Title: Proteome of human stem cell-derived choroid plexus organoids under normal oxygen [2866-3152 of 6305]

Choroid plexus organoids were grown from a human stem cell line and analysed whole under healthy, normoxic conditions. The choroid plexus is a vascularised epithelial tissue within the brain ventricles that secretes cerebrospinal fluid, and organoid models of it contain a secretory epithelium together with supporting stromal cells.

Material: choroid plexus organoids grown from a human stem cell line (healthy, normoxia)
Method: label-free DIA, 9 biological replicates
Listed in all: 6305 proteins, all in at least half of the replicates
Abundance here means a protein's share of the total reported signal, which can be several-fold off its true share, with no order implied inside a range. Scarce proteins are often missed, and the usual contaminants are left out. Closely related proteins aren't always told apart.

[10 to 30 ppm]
ACP6, Lysophosphatidic acid phosphatase type 6 [Q9NPH0]
ACSL3, Fatty acid CoA ligase Acsl3 [O95573]
ADD2, Beta-adducin [P35612]
ADNP, Activity-dependent neuroprotector homeobox protein [Q9H2P0]
AGO4/AGO1, Protein argonaute-4 [Q9HCK5]
AKAP13, A-kinase anchor protein 13 [Q12802]
AKAP5, A-kinase anchor protein 5 [P24588]
ALOX5, Polyunsaturated fatty acid 5-lipoxygenase [P09917]
ANKZF1, tRNA endonuclease ANKZF1 [Q9H8Y5]
ANXA8L1, Annexin A8-like protein 1 [Q5VT79]
AP1G1, AP-1 complex subunit gamma-1 [O43747]
AP1S1, AP-1 complex subunit sigma-1A [P61966]
AQR, RNA helicase aquarius [O60306]
ARHGAP35, Rho GTPase-activating protein 35 [Q9NRY4]
ARHGEF1, Rho guanine nucleotide exchange factor 1 [Q92888]
ARMC1, Armadillo repeat-containing protein 1 [Q9NVT9]
ARPIN, Arpin [Q7Z6K5]
ARSK, Arylsulfatase K [Q6UWY0]
ATAD3B/ATAD3A, ATPase family AAA domain-containing protein 3B [Q5T9A4]
ATP13A1, Endoplasmic reticulum transmembrane helix translocase [Q9HD20]
ATP2B2, Plasma membrane calcium-transporting ATPase 2 [Q01814]
ATRX, Transcriptional regulator ATRX [P46100]
ATXN2, Ataxin-2 [Q99700]
AXL, Tyrosine-protein kinase receptor UFO [P30530]
B4GALT1, Beta-1,4-galactosyltransferase 1 [P15291]
BCAS2, Pre-mRNA-splicing factor SPF27 [O75934]
C19orf53, Leydig cell tumor 10 kDa protein homolog [Q9UNZ5]
C2CD5, C2 domain-containing protein 5 [Q86YS7]
CAPN7, Calpain-7 [Q9Y6W3]
CCDC22, Coiled-coil domain-containing protein 22 [O60826]
CCDC43, Coiled-coil domain-containing protein 43 [Q96MW1]
CCDC80, Coiled-coil domain-containing protein 80 [Q76M96]
CD276, CD276 antigen [Q5ZPR3]
CD55, Complement decay-accelerating factor [P08174]
CDC73, Parafibromin [Q6P1J9]
CDHR2, Cadherin-related family member 2 [Q9BYE9]
CDKN1C, Cyclin-dependent kinase inhibitor 1C [P49918]
CEL, Bile salt-activated lipase [P19835]
CEP170, Centrosomal protein of 170 kDa [Q5SW79]
CHAT, Choline O-acetyltransferase [P28329]
CMTR1, Cap-specific mRNA (nucleoside-2'-O-)-methyltransferase 1 [Q8N1G2]
CNOT2, CCR4-NOT transcription complex subunit 2 [Q9NZN8]
CNTN1, Contactin-1 [Q12860]
COBLL1, Cordon-bleu protein-like 1 [Q53SF7]
COL4A5, Collagen alpha-5(IV) chain [P29400]
COL8A1, Collagen alpha-1(VIII) chain [P27658]
CPA4, Carboxypeptidase A4 [Q9UI42]
CREBBP, CREB-binding protein [Q92793]
CROCC, Rootletin [Q5TZA2]
CRYAA, Alpha-crystallin A chain [P02489]
CTCF, Transcriptional repressor CTCF [P49711]
CUL4B, Cullin-4B [Q13620]
CYB5A, Cytochrome b5 [P00167]
CYB5R1, NADH-cytochrome b5 reductase 1 [Q9UHQ9]
DAP3, Small ribosomal subunit protein mS29 [P51398]
DCAF5, DDB1- and CUL4-associated factor 5 [Q96JK2]
DCAF6, DDB1- and CUL4-associated factor 6 [Q58WW2]
DDHD2, Triacylglycerol hydrolase DDHD2 [O94830]
DDX18, ATP-dependent RNA helicase DDX18 [Q9NVP1]
DDX20, Probable ATP-dependent RNA helicase DDX20 [Q9UHI6]
DDX27, Probable ATP-dependent RNA helicase DDX27 [Q96GQ7]
DDX47, Probable ATP-dependent RNA helicase DDX47 [Q9H0S4]
DHX16, Pre-mRNA-splicing factor ATP-dependent RNA helicase DHX16 [O60231]
DHX36, ATP-dependent DNA/RNA helicase DHX36 [Q9H2U1]
DNAH9, Dynein axonemal heavy chain 9 [Q9NYC9]
DNAJC17, DnaJ homolog subfamily C member 17 [Q9NVM6]
DPYSL5, Dihydropyrimidinase-related protein 5 [Q9BPU6]
DRG1, Developmentally-regulated GTP-binding protein 1 [Q9Y295]
DUS2, tRNA-dihydrouridine(20) synthase [NAD(P)+]-like [Q9NX74]
EDIL3, EGF-like repeat and discoidin I-like domain-containing protein 3 [O43854]
EEF1E1, Eukaryotic translation elongation factor 1 epsilon-1 [O43324]
EEF2K, Eukaryotic elongation factor 2 kinase [O00418]
EHMT2, Histone-lysine N-methyltransferase EHMT2 [Q96KQ7]
EIF2B5, Translation initiation factor eIF2B subunit epsilon [Q13144]
EMC1, ER membrane protein complex subunit 1 [Q8N766]
ENDOD1, Endonuclease domain-containing 1 protein [O94919]
ENGASE, Cytosolic endo-beta-N-acetylglucosaminidase [Q8NFI3]
EPS15, Epidermal growth factor receptor substrate 15 [P42566]
ESYT2, Extended synaptotagmin-2 [A0FGR8]
EXOSC4, Exosome complex component RRP41 [Q9NPD3]
FAM3C, Protein FAM3C [Q92520]
FAT1, Protocadherin Fat 1 [Q14517]
FAU, Ubiquitin-like FUBI-ribosomal protein eS30 fusion protein [P62861]
FBXO42, F-box only protein 42 [Q6P3S6]
FCHSD1, F-BAR and double SH3 domains protein 1 [Q86WN1]
FIP1L1, Pre-mRNA 3'-end-processing factor FIP1 [Q6UN15]
FIS1, Mitochondrial fission 1 protein [Q9Y3D6]
FNBP1L, Formin-binding protein 1-like [Q5T0N5]
FPGT, Fucose-1-phosphate guanylyltransferase [O14772]
FRG1, Protein FRG1 [Q14331]
GABPA, GA-binding protein alpha chain [Q06546]
GALNT7, N-acetylgalactosaminyltransferase 7 [Q86SF2]
GDF15, Growth/differentiation factor 15 [Q99988]
GEMIN5, Gem-associated protein 5 [Q8TEQ6]
GIGYF2, GRB10-interacting GYF protein 2 [Q6Y7W6]
GM2A, Ganglioside GM2 activator [P17900]
GNA13, Guanine nucleotide-binding protein subunit alpha-13 [Q14344]
GNAQ, Guanine nucleotide-binding protein G(q) subunit alpha [P50148]
GNPNAT1, Glucosamine 6-phosphate N-acetyltransferase [Q96EK6]
GRK2, Beta-adrenergic receptor kinase 1 [P25098]
GSTA4, Glutathione S-transferase A4 [O15217]
HAPLN4, Hyaluronan and proteoglycan link protein 4 [Q86UW8]
HDAC1, Histone deacetylase 1 [Q13547]
HINT3, Adenosine 5'-monophosphoramidase HINT3 [Q9NQE9]
HMGN5, High mobility group nucleosome-binding domain-containing protein 5 [P82970]
HPCAL1, Hippocalcin-like protein 1 [P37235]
HSP90AB4P, Putative heat shock protein HSP 90-beta 4 [Q58FF6]
HSPA13, Heat shock 70 kDa protein 13 [P48723]
HSPB7, Heat shock protein beta-7 [Q9UBY9]
IGFBP5, Insulin-like growth factor-binding protein 5 [P24593]
IGSF21, Immunoglobulin superfamily member 21 [Q96ID5]
IKBIP, Inhibitor of nuclear factor kappa-B kinase-interacting protein [Q70UQ0]
IL1RAP, Interleukin-1 receptor accessory protein [Q9NPH3]
INF2, Inverted formin-2 [Q27J81]
ITPA, Inosine triphosphate pyrophosphatase [Q9BY32]
JMJD7, Bifunctional peptidase and (3S)-lysyl hydroxylase JMJD7 [P0C870]
KBTBD11, Kelch repeat and BTB domain-containing protein 11 [O94819]
KCTD14, BTB/POZ domain-containing protein KCTD14 [Q9BQ13]
KDSR, 3-ketodihydrosphingosine reductase [Q06136]
KIAA1217, Sickle tail protein homolog [Q5T5P2]
KIF5C, Kinesin heavy chain isoform 5C [O60282]
KPNA2, Importin subunit alpha-1 [P52292]
LBR, Delta(14)-sterol reductase LBR [Q14739]
LCMT1, Leucine carboxyl methyltransferase 1 [Q9UIC8]
LGALS7, Galectin-7 [P47929]
LMF2, Lipase maturation factor 2 [Q9BU23]
LRRC1, Leucine-rich repeat-containing protein 1 [Q9BTT6]
LSM12, Protein LSM12 [Q3MHD2]
LSM2, U6 snRNA-associated Sm-like protein LSm2 [Q9Y333]
LUC7L, Putative RNA-binding protein Luc7-like 1 [Q9NQ29]
LUZP1, Leucine zipper protein 1 [Q86V48]
LZIC, Protein LZIC [Q8WZA0]
MAP2, Microtubule-associated protein 2 [P11137]
MCEE, Methylmalonyl-CoA epimerase, mitochondrial [Q96PE7]
MCM7, DNA replication licensing factor MCM7 [P33993]
METTL3, N(6)-adenosine-methyltransferase catalytic subunit METTL3 [Q86U44]
MEX3D, RNA-binding protein MEX3D [Q86XN8]
MIOS, GATOR2 complex protein MIOS [Q9NXC5]
MRPL41, Large ribosomal subunit protein mL41 [Q8IXM3]
MRPL53, Large ribosomal subunit protein mL53 [Q96EL3]
MRPL9, Large ribosomal subunit protein bL9m [Q9BYD2]
MRPS27, Small ribosomal subunit protein mS27 [Q92552]
MTCH2, Mitochondrial carrier homolog 2 [Q9Y6C9]
MTHFD1L, Monofunctional C1-tetrahydrofolate synthase, mitochondrial [Q6UB35]
MTMR2, Phosphatidylinositol-3,5-bisphosphate 3-phosphatase MTMR2 [Q13614]
MYL6B, Myosin light chain 6B [P14649]
NAA50, N-alpha-acetyltransferase 50 [Q9GZZ1]
NAALAD2, N-acetylated-alpha-linked acidic dipeptidase 2 [Q9Y3Q0]
NCAM2, Neural cell adhesion molecule 2 [O15394]
NCBP2, Nuclear cap-binding protein subunit 2 [P52298]
NDUFA13, NADH dehydrogenase [ubiquinone] 1 alpha subcomplex subunit 13 [Q9P0J0]
NDUFB10, NADH dehydrogenase [ubiquinone] 1 beta subcomplex subunit 10 [O96000]
NDUFB8, NADH dehydrogenase [ubiquinone] 1 beta subcomplex subunit 8, mitochondrial [O95169]
NDUFS2, NADH dehydrogenase [ubiquinone] iron-sulfur protein 2, mitochondrial [O75306]
NECAP2, Adaptin ear-binding coat-associated protein 2 [Q9NVZ3]
NEDD4L, E3 ubiquitin-protein ligase NEDD4-like [Q96PU5]
NF2, Merlin [P35240]
NFU1, NFU1 iron-sulfur cluster scaffold homolog, mitochondrial [Q9UMS0]
NHLRC2, NHL repeat-containing protein 2 [Q8NBF2]
NME7, Nucleoside diphosphate kinase homolog 7 [Q9Y5B8]
NOL11, Nucleolar protein 11 [Q9H8H0]
NT5C3A, Cytosolic 5'-nucleotidase 3A [Q9H0P0]
NUDT14, Uridine diphosphate glucose pyrophosphatase NUDT14 [O95848]
NUDT4B/NUDT4, Diphosphoinositol polyphosphate phosphohydrolase NUDT4B [A0A024RBG1]
NUP107, Nuclear pore complex protein Nup107 [P57740]
NUP160, Nuclear pore complex protein Nup160 [Q12769]
NUP50, Nuclear pore complex protein Nup50 [Q9UKX7]
OBSL1, Obscurin-like protein 1 [O75147]
OCIAD1, OCIA domain-containing protein 1 [Q9NX40]
OSBPL1A, Oxysterol-binding protein-related protein 1 [Q9BXW6]
PALS1, Protein PALS1 [Q8N3R9]
PARP4, Protein mono-ADP-ribosyltransferase PARP4 [Q9UKK3]
PCBD2, Pterin-4-alpha-carbinolamine dehydratase 2 [Q9H0N5]
PCK1, Phosphoenolpyruvate carboxykinase, cytosolic [GTP] [P35558]
PCNP, PEST proteolytic signal-containing nuclear protein [Q8WW12]
PDGFRB, Platelet-derived growth factor receptor beta [P09619]
PDP1, [Pyruvate dehydrogenase [acetyl-transferring]]-phosphatase 1, mitochondrial [Q9P0J1]
PDZK1, Na(+)/H(+) exchange regulatory cofactor NHE-RF3 [Q5T2W1]
PEX19, Peroxisomal biogenesis factor 19 [P40855]
PGM2L1, Glucose 1,6-bisphosphate synthase [Q6PCE3]
PIP4K2B, Phosphatidylinositol 5-phosphate 4-kinase type-2 beta [P78356]
PLCH1, 1-phosphatidylinositol 4,5-bisphosphate phosphodiesterase eta-1 [Q4KWH8]
PNISR, Arginine/serine-rich protein PNISR [Q8TF01]
PNKP, Bifunctional polynucleotide phosphatase/kinase [Q96T60]
POLR2I, DNA-directed RNA polymerase II subunit RPB9 [P36954]
PPM1F, Protein phosphatase 1F [P49593]
PPP4R3A, Serine/threonine-protein phosphatase 4 regulatory subunit 3A [Q6IN85]
PREB, Guanine nucleotide-exchange factor SEC12 [Q9HCU5]
PRELP, Prolargin [P51888]
PRKAA2/PRKAA1, 5'-AMP-activated protein kinase catalytic subunit alpha-2 [P54646]
PRP4K, Serine/threonine-protein kinase PRP4 homolog [Q13523]
PRXL2A, Peroxiredoxin-like 2A [Q9BRX8]
PTPN23, Tyrosine-protein phosphatase non-receptor type 23 [Q9H3S7]
PTPRJ, Receptor-type tyrosine-protein phosphatase eta [Q12913]
PXN, Paxillin [P49023]
QRSL1, Glutamyl-tRNA(Gln) amidotransferase subunit A, mitochondrial [Q9H0R6]
RBBP5, Retinoblastoma-binding protein 5 [Q15291]
RBCK1, RanBP-type and C3HC4-type zinc finger-containing protein 1 [Q9BYM8]
RBM12B, RNA-binding protein 12B [Q8IXT5]
RBM28, RNA-binding protein 28 [Q9NW13]
REEP5, Receptor expression-enhancing protein 5 [Q00765]
RFLNB, Refilin-B [Q8N5W9]
RHOG, Rho-related GTP-binding protein RhoG [P84095]
ROBO2, Roundabout homolog 2 [Q9HCK4]
RP2, Protein XRP2 [O75695]
RPF2, Ribosome production factor 2 homolog [Q9H7B2]
RPL36AL, Ribosomal protein eL42-like [Q969Q0]
RPS29, Small ribosomal subunit protein uS14 [P62273]
RRP12, RRP12-like protein [Q5JTH9]
RTN3, Reticulon-3 [O95197]
RTN4IP1, NAD(P)H oxidoreductase RTN4IP1, mitochondrial [Q8WWV3]
SCAMP2, Secretory carrier-associated membrane protein 2 [O15127]
SCPEP1, Retinoid-inducible serine carboxypeptidase [Q9HB40]
SDC4, Syndecan-4 [P31431]
SDCCAG8, Serologically defined colon cancer antigen 8 [Q86SQ7]
SEC61A1, Protein transport protein Sec61 subunit alpha isoform 1 [P61619]
SEC63, Translocation protein SEC63 homolog [Q9UGP8]
SELENOO, Protein adenylyltransferase SelO, mitochondrial [Q9BVL4]
SELENOP, Selenoprotein P [P49908]
SEPTIN5, Septin-5 [Q99719]
SF3B6, Splicing factor 3B subunit 6 [Q9Y3B4]
SIL1, Nucleotide exchange factor SIL1 [Q9H173]
SIRT5, NAD-dependent protein deacylase sirtuin-5, mitochondrial [Q9NXA8]
SLC16A1, Monocarboxylate transporter 1 [P53985]
SLC17A5, Sialin [Q9NRA2]
SLC25A11, Mitochondrial 2-oxoglutarate/malate carrier protein [Q02978]
SLC30A1, Proton-coupled zinc antiporter SLC30A1 [Q9Y6M5]
SMAD4, Mothers against decapentaplegic homolog 4 [Q13485]
SMC3, Structural maintenance of chromosomes protein 3 [Q9UQE7]
SMG8, Nonsense-mediated mRNA decay factor SMG8 [Q8ND04]
SMNDC1, Survival of motor neuron-related-splicing factor 30 [O75940]
SNAP25, Synaptosomal-associated protein 25 [P60880]
SNAPIN, SNARE-associated protein Snapin [O95295]
SNCG, Gamma-synuclein [O76070]
SPATA20, Spermatogenesis-associated protein 20 [Q8TB22]
SPECC1L, Cytospin-A [Q69YQ0]
SPTLC1, Serine palmitoyltransferase 1 [O15269]
SSU72, RNA polymerase II subunit A C-terminal domain phosphatase SSU72 [Q9NP77]
STAM2, Signal transducing adapter molecule 2 [O75886]
STK25/STK26/STK24, Serine/threonine-protein kinase 25 [O00506]
STK39, STE20/SPS1-related proline-alanine-rich protein kinase [Q9UEW8]
STX17, Syntaxin-17 [P56962]
SVEP1, Sushi, von Willebrand factor type A, EGF and pentraxin domain-containing protein 1 [Q4LDE5]
TBCE, Tubulin-specific chaperone E [Q15813]
TCAF1, TRPM8 channel-associated factor 1 [Q9Y4C2]
TCEAL3, Transcription elongation factor A protein-like 3 [Q969E4]
TENM3, Teneurin-3 [Q9P273]
TERF2IP, Telomeric repeat-binding factor 2-interacting protein 1 [Q9NYB0]
TGFB1I1, Transforming growth factor beta-1-induced transcript 1 protein [O43294]
THY1, Thy-1 membrane glycoprotein [P04216]
TMA16, Translation machinery-associated protein 16 [Q96EY4]
TMED5, Transmembrane emp24 domain-containing protein 5 [Q9Y3A6]
TMEM123, Porimin [Q8N131]
TMEM30A, Cell cycle control protein 50A [Q9NV96]
TMEM43, Transmembrane protein 43 [Q9BTV4]
TMOD2, Tropomodulin-2 [Q9NZR1]
TMPO, Lamina-associated polypeptide 2, isoform alpha [P42166]
TMX1, Thioredoxin-related transmembrane protein 1 [Q9H3N1]
TNS1, Tensin-1 [Q9HBL0]
TOR1AIP1, Torsin-1A-interacting protein 1 [Q5JTV8]
TPMT, Thiopurine S-methyltransferase [P51580]
TRAPPC6B, Trafficking protein particle complex subunit 6B [Q86SZ2]
TRAPPC8, Trafficking protein particle complex subunit 8 [Q9Y2L5]
TRIM16, Tripartite motif-containing protein 16 [O95361]
UAP1L1, UDP-N-acetylhexosamine pyrophosphorylase-like protein 1 [Q3KQV9]
UBE2R2, Ubiquitin-conjugating enzyme E2 R2 [Q712K3]
UBE2Z, Ubiquitin-conjugating enzyme E2 Z [Q9H832]
UFSP2, Ufm1-specific protease 2 [Q9NUQ7]
UQCRFS1, Cytochrome b-c1 complex subunit Rieske, mitochondrial [P47985]
USP10, Ubiquitin carboxyl-terminal hydrolase 10 [Q14694]
UTRN, Utrophin [P46939]
VPS18, Vacuolar protein sorting-associated protein 18 homolog [Q9P253]
VWA8, von Willebrand factor A domain-containing protein 8 [A3KMH1]
WDR26, WD repeat-containing protein 26 [Q9H7D7]
WDR3, WD repeat-containing protein 3 [Q9UNX4]
WDR55, WD repeat-containing protein 55 [Q9H6Y2]
WDR82, WD repeat-containing protein 82 [Q6UXN9]
WIPI2, WD repeat domain phosphoinositide-interacting protein 2 [Q9Y4P8]
XPO1, Exportin-1 [O14980]
XPOT, Exportin-T [O43592]
YOD1, Ubiquitin thioesterase OTU1 [Q5VVQ6]
ZC3H14, Zinc finger CCCH domain-containing protein 14 [Q6PJT7]
ZC3H4, Zinc finger CCCH domain-containing protein 4 [Q9UPT8]
ZFR, Zinc finger RNA-binding protein [Q96KR1]
ZNF185, Zinc finger protein 185 [O15231]
ZNF512, Zinc finger protein 512 [Q96ME7]
ZNF579, Zinc finger protein 579 [Q8NAF0]